# Leaf proteome of well-watered drought-sensitive popcorn line L61 (Zea mays var. everta) [1-244 of 1710]

Leaves were taken from the drought-sensitive popcorn inbred line L61, grown in tall substrate-filled tubes and kept fully irrigated until grain filling. Each sample pooled leaves from several plants. Proteins were extracted with TCA/acetone and measured by label-free data-independent mass spectrometry.

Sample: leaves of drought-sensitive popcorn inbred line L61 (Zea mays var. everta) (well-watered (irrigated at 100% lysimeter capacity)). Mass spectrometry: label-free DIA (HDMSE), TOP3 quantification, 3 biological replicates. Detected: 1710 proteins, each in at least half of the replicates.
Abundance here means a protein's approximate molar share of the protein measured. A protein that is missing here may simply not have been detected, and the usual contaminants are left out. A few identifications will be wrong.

  LOC100272890 (Oxygen evolving complex 33kDa subunit) [13000 ppm]
  ZEAMMB73_Zm00001d034543 (Photosystem I reaction center subunit II) [9900 ppm]
  glp1 (Germin-like protein) [9000 ppm]
  ATPB (ATP synthase subunit beta, chloroplastic) [8700 ppm]
  ZEAMMB73_Zm00001d046786 (Chlorophyll a-b binding protein, chloroplastic) [8200 ppm]
  LOC100283327 (Photosystem I reaction center subunit IV A) [7900 ppm]
  LOC107648855 (Oxygen-evolving enhancer protein 2-1 chloroplastic) [7800 ppm]
  PSAC (Photosystem I iron-sulfur center) [7200 ppm]
  LOC100281879 (Chlorophyll a-b binding protein, chloroplastic) [7000 ppm]
  LOC100285487 (Peptidylprolyl isomerase) [6700 ppm]
  Lhcb4*1 (Chlorophyll a-b binding protein, chloroplastic) [6600 ppm]
  LOC100273196 (Fructose-bisphosphate aldolase) [6300 ppm]
  RBS (Ribulose bisphosphate carboxylase small chain, chloroplastic) [6200 ppm]
  LOC100279574 (Ribulose bisphosphate carboxylase small chain) [6100 ppm]
  ZEAMMB73_Zm00001d014564 (Oxygen-evolving enhancer protein 1-1 chloroplastic) [6100 ppm]
  LOC542372 (Phosphoenolpyruvate carboxylase) [5800 ppm]
  PSBQ1 (Oxygen-evolving enhancer protein 3-1, chloroplastic) [5800 ppm]
  PSAN (Photosystem I reaction center subunit N, chloroplastic) [5400 ppm]
  ZEAMMB73_Zm00001d005973 (Carboxypeptidase) [5400 ppm]
  ZEAMMB73_Zm00001d034283 (Photosystem I reaction center subunit III) [5300 ppm]
  LOC100282665 (FAD/NAD(P)-binding oxidoreductase) [5300 ppm]
  CB21 (Chlorophyll a-b binding protein 1, chloroplastic) [5200 ppm]
  LOC100285887 (L-ascorbate peroxidase) [5200 ppm]
  RBL (Ribulose bisphosphate carboxylase large chain) [5200 ppm]
  LOC542320 (Chlorophyll a-b binding protein, chloroplastic) [5000 ppm]
  LOC100272927 (Inorganic diphosphatase) [5000 ppm]
  LOC100286020 (Photosystem I reaction center subunit psaK, chloroplastic) [4900 ppm]
  PSBB (Photosystem II CP47 reaction center protein) [4900 ppm]
  ATPA (ATP synthase subunit alpha, chloroplastic) [4800 ppm]
  ZEAMMB73_Zm00001d046184 (Peroxidase) [4500 ppm]
  ZEAMMB73_Zm00001d018779 (Oxygen-evolving enhancer protein 2-1 chloroplastic) [4400 ppm]
  LOC118475437 (Photosystem II D2 protein) [4400 ppm]
  ZEAMMB73_Zm00001d036370 (Chitinase) [4300 ppm]
  LOC100282643 (Ferredoxin--NADP reductase, chloroplastic) [4300 ppm]
  PSBQ2 (Oxygen-evolving enhancer protein 3-2, chloroplastic) [4200 ppm]
  LOC100273479 (Peroxidase) [4200 ppm]
  ZEAMMB73_Zm00001d038579 (Phosphoglycerate kinase) [4200 ppm]
  G3PC1 (Glyceraldehyde-3-phosphate dehydrogenase 1, cytosolic) [4100 ppm]
  LOC542126 (Photosystem II subunit PsbS1) [4100 ppm]
  ZEAMMB73_Zm00001d003429 (Glyceraldehyde-3-phosphate dehydrogenase) [4100 ppm]
  ZEAMMB73_Zm00001d018386 (Aspartate transaminase) [3900 ppm]
  L-FNRII (Ferredoxin--NADP reductase, chloroplastic) [3900 ppm]
  LOC100381602 (Nucleoside diphosphate kinase) [3900 ppm]
  LOC100273354 (Plastoquinol--plastocyanin reductase) [3800 ppm]
  LOC100283690 (Thioredoxin-dependent peroxiredoxin) [3600 ppm]
  H43 (Histone H4.3) [3600 ppm]
  PSBC (Photosystem II CP43 reaction center protein) [3500 ppm]
  PSAB (Photosystem I P700 chlorophyll a apoprotein A2) [3400 ppm]
  ENO1 (Enolase 1) [3400 ppm]
  LOC100272974 (Thylakoid lumenal 29 kDa protein chloroplastic) [3400 ppm]
  PER42 (Peroxidase 42) [3400 ppm]
  MDHP (Malate dehydrogenase) [3400 ppm]
  CB22 (Chlorophyll a-b binding protein, chloroplastic) [3300 ppm]
  MDHC (Malate dehydrogenase, cytoplasmic) [3300 ppm]
  LOC542718 (Glyceraldehyde-3-phosphate dehydrogenase) [3300 ppm]
  LOC542290 (Glyceraldehyde-3-phosphate dehydrogenase) [3200 ppm]
  PSBA (Photosystem II protein D1) [3200 ppm]
  LOC100282052 (Glutaredoxin-dependent peroxiredoxin) [3100 ppm]
  ZEAMMB73_Zm00001d042117 (Pyrroline-5-carboxylate reductase) [3100 ppm]
  HrBP1 (Harpin binding protein 1) [3100 ppm]
  ZEAMMB73_Zm00001d032608 (Alpha-galactosidase) [3100 ppm]
  PPDK1 (Pyruvate, phosphate dikinase 1, chloroplastic) [2900 ppm]
  A0A3B6UD72 (Photosystem I P700 chlorophyll a apoprotein A1) [2900 ppm]
  LOC100191222 (Triosephosphate isomerase) [2800 ppm]
  LOC100274264 (Malate dehydrogenase) [2800 ppm]
  ZEAMMB73_Zm00001d033666 (Putative plastid-lipid-associated protein 4 chloroplastic) [2800 ppm]
  ZEAMMB73_Zm00001d037681 (Vegetative storage protein 2) [2800 ppm]
  TRXM (Thioredoxin M-type, chloroplastic) [2700 ppm]
  CYF (Cytochrome f) [2700 ppm]
  LOC100273752 (Chlorophyll a-b binding protein, chloroplastic) [2700 ppm]
  A0A1X7YHF8 (Multifunctional fusion protein) [2700 ppm]
  LOC100284154 (Chlorophyll a-b binding protein, chloroplastic) [2700 ppm]
  LOC542321 (Chlorophyll a-b binding protein, chloroplastic) [2700 ppm]
  A0A1X7YHV0 (Malic enzyme) [2600 ppm]
  LOC100276695 (Osmotin-like protein OSM34) [2600 ppm]
  LOC100285398 (Beta-propeller domain of methanol dehydrogenase type) [2500 ppm]
  LOC100194054 (Thylakoid lumenal 17.4 kDa protein chloroplastic) [2500 ppm]
  PSAH (Photosystem I reaction center subunit VI, chloroplastic) [2500 ppm]
  LOC103629356 (Plastocyanin) [2500 ppm]
  LOC100193626 (Arginine decarboxylase) [2500 ppm]
  HGGL2 (4-hydroxy-7-methoxy-3-oxo-3,4-dihydro-2H-1,4-benzoxazin-2-yl glucoside beta-D-glucosidase 2, chloroplastic) [2500 ppm]
  ZEAMMB73_Zm00001d019648 (RNA-binding protein CP31B chloroplastic) [2400 ppm]
  PSBH (Photosystem II reaction center protein H) [2400 ppm]
  LOC103629299 (Peptidyl-prolyl cis-trans isomerase) [2400 ppm]
  ZEAMMB73_Zm00001d046553 (Fructose-bisphosphate aldolase) [2400 ppm]
  LOC100193892 (50S ribosomal protein L3-1 chloroplastic) [2400 ppm]
  LOX10 (Lipoxygenase) [2400 ppm]
  LOC100217217 (Thioredoxin-dependent peroxiredoxin) [2400 ppm]
  ZEAMMB73_Zm00001d031657 (Purple acid phosphatase) [2400 ppm]
  ZEAMMB73_Zm00001d020808 (Peroxidase) [2300 ppm]
  LOC100281791 (Chlorophyll a-b binding protein, chloroplastic) [2300 ppm]
  LOC100274579 (Phosphoglycerate kinase) [2300 ppm]
  ZEAMMB73_Zm00001d014030 (Malate dehydrogenase) [2300 ppm]
  LOC100194029 (NAD(P)-binding Rossmann-fold superfamily protein) [2200 ppm]
  ATPBM (ATP synthase subunit beta, mitochondrial) [2200 ppm]
  LOC103634821 (HB transcription factor) [2200 ppm]
  KADC (Adenylate kinase, chloroplastic) [2200 ppm]
  ZEAMMB73_Zm00001d013039 (Photosystem I subunit d1) [2200 ppm]
  LOC100272860 (Peptidylprolyl isomerase) [2200 ppm]
  LOC103625729 (DPP6 N-terminal domain-like protein) [2200 ppm]
  LOC100501585 (Monodehydroascorbate reductase homolog1) [2200 ppm]
  LOC100282043 (Photosystem II repair protein PSB27-H1 chloroplastic) [2200 ppm]
  PROF4 (Profilin-4) [2100 ppm]
  ZEAMMB73_Zm00001d018966 (Acidic endochitinase) [2100 ppm]
  LOC100281199 (Chloroplast oxygen-evolving complex/thylakoid lumenal 25.6kDa protein) [2100 ppm]
  LOC541990 (Glutathione transferase) [2100 ppm]
  LOC541983 (Polyamine oxidase1) [2100 ppm]
  LOC542525 (Chitinase chem5) [2100 ppm]
  ZEAMMB73_Zm00001d034969 (Acyl-CoA N-acyltransferase (NAT) superfamily protein) [2000 ppm]
  LOC541828 (Glutathione transferase) [2000 ppm]
  LOC100282566 (ATP synthase B chain) [2000 ppm]
  LOC100273729 (SOUL heme-binding family protein) [2000 ppm]
  RCA (Ribulose bisphosphate carboxylase/oxygenase activase, chloroplastic) [2000 ppm]
  LOC100502113 (Histone H3) [2000 ppm]
  ZEAMMB73_Zm00001d024245 (Glyoxalase I) [2000 ppm]
  ZEAMMB73_Zm00001d046940 (Peptidylprolyl isomerase) [2000 ppm]
  ZEAMMB73_Zm00001d019518 (Photosystem I reaction center subunit IV A) [1900 ppm]
  ZEAMMB73_Zm00001d035646 (Protein kinase) [1900 ppm]
  L-FNRI (Ferredoxin--NADP reductase, chloroplastic) [1900 ppm]
  LOC100280410 (Chlorophyll a-b binding protein, chloroplastic) [1900 ppm]
  LOC100193299 (MD-2-related lipid recognition domain-containing protein / ML domain-containing protein) [1900 ppm]
  LOC100383080 (PSI subunit V) [1900 ppm]
  ZEAMMB73_Zm00001d033591 (Heat shock 70 kDa protein 6 chloroplastic) [1900 ppm]
  ZEAMMB73_Zm00001d018810 ((S)-2-hydroxy-acid oxidase) [1900 ppm]
  LOC100282887 (Peptidyl-prolyl cis-trans isomerase) [1800 ppm]
  LOC103643054 (Peptidylprolyl isomerase) [1800 ppm]
  ZEAMMB73_Zm00001d052321 (Macrophage migration inhibitory factor) [1800 ppm]
  LOC100501458 (Histone H2B) [1800 ppm]
  LOC100192599 (Rhodanese-like domain-containing protein 4 chloroplastic) [1800 ppm]
  LOC103627222 (Peptidyl-prolyl cis-trans isomerase) [1800 ppm]
  LOC100381923 (Leucine aminopeptidase 2 chloroplastic) [1800 ppm]
  LOC103631990 (Protein containing PDZ domain a K-box domain and a TPR region) [1800 ppm]
  LOC100282845 (Phosphoribulokinase) [1800 ppm]
  DHAR2 (Dehydroascorbate reductase) [1700 ppm]
  ZEAMMB73_Zm00001d016691 (Copper transport protein CCH) [1700 ppm]
  LOC100277261 (50S ribosomal protein L12-1) [1700 ppm]
  ZEAMMB73_Zm00001d030046 (ATP-dependent DNA helicase) [1700 ppm]
  ZEAMMB73_Zm00001d007267 (Chlorophyll a-b binding protein, chloroplastic) [1700 ppm]
  LOC100282037 (Tat pathway signal sequence family protein) [1700 ppm]
  LOC541986 (Glutathione reductase) [1700 ppm]
  LOC100273935 (Germin-like protein) [1700 ppm]
  RS27A (Ubiquitin-40S ribosomal protein S27a) [1700 ppm]
  ZEAMMB73_Zm00001d021421 (UTP--glucose-1-phosphate uridylyltransferase) [1700 ppm]
  LOC100282512 (Chlorophyll a-b binding protein, chloroplastic) [1600 ppm]
  LOC103649606 (Lecithin-cholesterol acyltransferase-like 1) [1600 ppm]
  LOC100217145 (Peptidylprolyl isomerase) [1600 ppm]
  ZEAMMB73_Zm00001d003457 (PLAT domain-containing protein 3) [1600 ppm]
  ZEAMMB73_Zm00001d042022 (Peroxidase) [1600 ppm]
  LOC100194018 (USP family protein) [1600 ppm]
  ATPG (ATP synthase subunit gamma, chloroplastic) [1600 ppm]
  LOC100281646 (Photosystem II 10 kDa polypeptide, chloroplastic) [1600 ppm]
  LOC100284078 (Plastid-lipid-associated protein 2) [1600 ppm]
  RGP1 (Probable UDP-arabinopyranose mutase 1) [1600 ppm]
  ZEAMMB73_Zm00001d018734 (Pathogenesis-related protein 1) [1600 ppm]
  LOC100282748 (Aldehyde dehydrogenase family 7 member B4) [1500 ppm]
  TKTC (Transketolase, chloroplastic) [1500 ppm]
  LOC103653165 (Ferredoxin) [1500 ppm]
  LOC100283751 (Thylakoid lumenal 16.5 kDa protein chloroplastic) [1500 ppm]
  LOC100278794 (PsbP domain-containing protein 6 chloroplastic) [1500 ppm]
  DHAR3 (Dehydroascorbate reductase) [1500 ppm]
  LOC732806 (Restorer of fertility2) [1400 ppm]
  LOC100192792 (Histone H2B) [1400 ppm]
  ZEAMMB73_Zm00001d028630 (Heat shock cognate 70 kDa protein 2) [1400 ppm]
  CB29 (Chlorophyll a-b binding protein M9, chloroplastic) [1400 ppm]
  LOC100193874 (60S ribosomal protein L23) [1400 ppm]
  CYB6 (Cytochrome b6) [1400 ppm]
  LOC100282598 (Vacuolar proton pump subunit B) [1400 ppm]
  BX9 (DIMBOA UDP-glucosyltransferase BX9) [1400 ppm]
  LOC100282049 (Thylakoid lumenal 19 kDa protein) [1400 ppm]
  LOC100216904 (Chaperonin) [1400 ppm]
  glucA (Beta-1,3-glucanase) [1400 ppm]
  IF5A (Eukaryotic translation initiation factor 5A) [1400 ppm]
  ZEAMMB73_Zm00001d007753 (Eukaryotic aspartyl protease family protein) [1400 ppm]
  ZEAMMB73_Zm00001d039059 (Protease Do-like 1 chloroplastic) [1400 ppm]
  LOC103651495 (PsbP domain-containing protein 5 chloroplastic) [1400 ppm]
  LOC103639054 (40S ribosomal protein S19) [1400 ppm]
  ZEAMMB73_Zm00001d003974 (Phosphoenolpyruvate carboxylase family protein) [1400 ppm]
  ZEAMMB73_Zm00001d015976 (Putative lactoylglutathione lyase chloroplastic) [1400 ppm]
  ZEAMMB73_Zm00001d018069 (ATP synthase chloroplast subunit1) [1400 ppm]
  ZEAMMB73_Zm00001d006871 (40S ribosomal protein SA) [1400 ppm]
  LOC100284847 (Photosystem I reaction center subunit V, chloroplastic) [1400 ppm]
  LOC100283392 (Glutaredoxin-dependent peroxiredoxin) [1400 ppm]
  LOC100191764 (Alpha-galactosidase) [1400 ppm]
  GLNA3 (Glutamine synthetase root isozyme 3) [1300 ppm]
  ZEAMMB73_Zm00001d046449 (Elongation factor 1-alpha9) [1300 ppm]
  LOC100191592 (Chitinase) [1300 ppm]
  ZEAMMB73_Zm00001d049409 (Aconitate hydratase) [1300 ppm]
  LOC100283417 (Peptidylprolyl isomerase) [1300 ppm]
  ZEAMMB73_Zm00001d039131 (Glucose-1-phosphate adenylyltransferase) [1300 ppm]
  PSBE (Cytochrome b559 subunit alpha) [1300 ppm]
  LOC542370 (Catalase) [1300 ppm]
  ZEAMMB73_Zm00001d012675 (Glutathione transferase) [1300 ppm]
  TPIS (Triosephosphate isomerase, cytosolic) [1300 ppm]
  ZEAMMB73_Zm00001d050666 (Thioredoxin-dependent peroxiredoxin) [1300 ppm]
  ZEAMMB73_Zm00001d035618 (Histone H2A) [1300 ppm]
  LOC100283865 (Peroxidase) [1300 ppm]
  ADT1 (ADP,ATP carrier protein 1, mitochondrial) [1200 ppm]
  LOC100275493 (Carbonic anhydrase) [1200 ppm]
  LOC542230 (Catalase) [1200 ppm]
  LOC103639279 (L-ascorbate peroxidase) [1200 ppm]
  RS11 (40S ribosomal protein S11) [1200 ppm]
  ENO2 (Enolase 2) [1200 ppm]
  LOC542438 (Cysteine synthase) [1200 ppm]
  LOC100191390 (Exoglucanase1) [1200 ppm]
  LOC100282134 (Malate dehydrogenase) [1200 ppm]
  ZEAMMB73_Zm00001d012812 (Pentatricopeptide repeat-containing protein) [1200 ppm]
  RK14 (50S ribosomal protein L14, chloroplastic) [1100 ppm]
  LOC100193482 (Glutamate-1-semialdehyde 2,1-aminomutase) [1100 ppm]
  LOC542476 (L-ascorbate peroxidase) [1100 ppm]
  A0A1X7YHM1 (LRRNT_2 domain-containing protein) [1100 ppm]
  LOC100191248 (20 kDa chaperonin chloroplastic) [1100 ppm]
  LOC100037748 (Elongation factor 1-alpha) [1100 ppm]
  LOC103629543 (Photosystem II1) [1100 ppm]
  ZEAMMB73_Zm00001d053453 (Phosphoenolpyruvate carboxylase) [1100 ppm]
  NDK1 (Nucleoside diphosphate kinase 1) [1100 ppm]
  ZEAMMB73_Zm00001d049099 (Protein disulfide-isomerase) [1100 ppm]
  ZEAMMB73_Zm00001d017271 (Adenosine kinase) [1100 ppm]
  LOC100282938 (Fibrillin1) [1100 ppm]
  LOC100285173 (50S ribosomal protein L11) [1100 ppm]
  LOC100273206 (Early nodulin-like protein 9) [1100 ppm]
  LOC100194327 (Histone H2A) [1100 ppm]
  LOC103640889 (Thioredoxin M-type, chloroplastic) [1100 ppm]
  SODM4 (Superoxide dismutase) [1100 ppm]
  LOC100282579 (NAD-dependent epimerase/dehydratase) [1100 ppm]
  LOC100283919 (4-hydroxy-4-methyl-2-oxoglutarate aldolase) [1100 ppm]
  ZEAMMB73_Zm00001d001881 (Protein DJ-1 homolog D) [1100 ppm]
  ZEAMMB73_Zm00001d047765 (Glutathione S-transferase L2 chloroplastic) [1000 ppm]
  RLA0 (60S acidic ribosomal protein P0) [1000 ppm]
  ZEAMMB73_Zm00001d053223 (L-ascorbate peroxidase) [1000 ppm]
  ZEAMMB73_Zm00001d042840 (Sedoheptulose-17-bisphosphatase chloroplastic) [1000 ppm]
  atp1-a2 (ATP synthase subunit alpha) [1000 ppm]
  LOC100283234 (Peroxisomal nicotinamide adenine dinucleotide carrier) [1000 ppm]
  LOC100280715 (40S ribosomal protein S28) [1000 ppm]
  ZEAMMB73_Zm00001d028735 (Isopropylmalate dehydrogenase1) [1000 ppm]
  TCTP (Translationally-controlled tumor protein homolog) [1000 ppm]
  ZEAMMB73_Zm00001d017330 (ATP-dependent Clp protease proteolytic subunit) [1000 ppm]
  LOC100216767 (D-fructose-1,6-bisphosphate 1-phosphohydrolase) [1000 ppm]
  LOC100501984 (Histone H2A) [1000 ppm]
  ZEAMMB73_Zm00001d023833 (Nucleoside diphosphate kinase) [1000 ppm]
  ZEAMMB73_Zm00001d048324 (Ribulose-phosphate 3-epimerase) [1000 ppm]
  TIL-1 (Temperature-induced lipocalin-1) [1000 ppm]
  LOC100217177 (Ribosome-recycling factor, chloroplastic) [1000 ppm]
  LOC542583 (Glyceraldehyde-3-phosphate deHaseN1) [1000 ppm]
  LOC103633263 (Glucan endo-1,3-beta-D-glucosidase) [1000 ppm]

Thylakoid proteins fill the top of the list: oxygen-evolving complex subunits, photosystem I and II subunits, light-harvesting chlorophyll a-b binding proteins and chloroplast ATP synthase. Phosphoenolpyruvate carboxylase, the first carboxylase of C4 photosynthesis, also ranks among the most abundant proteins, as expected for a maize leaf. Defence-related proteins such as germin-like protein, chitinase and several peroxidases are also prominent.